# A8K4V6 (cDNA FLJ76394, highly similar to Homo sapiens CGI-121 protein (CGI-121), mRNA), Homo sapiens

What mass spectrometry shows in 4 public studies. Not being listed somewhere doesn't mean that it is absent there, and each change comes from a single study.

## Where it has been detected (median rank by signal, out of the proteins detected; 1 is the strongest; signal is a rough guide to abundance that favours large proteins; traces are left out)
* blood platelets | rank 2600 of 4100 (1 study)
* AML cells | rank 3300 of 5700 (1 study)
* T24 cells | rank 3600 of 5700 (1 study)

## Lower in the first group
* human gingival fibroblasts cultured in vitro; HSV-1 infection 72 h vs 0 h: 1.9-fold (n=3)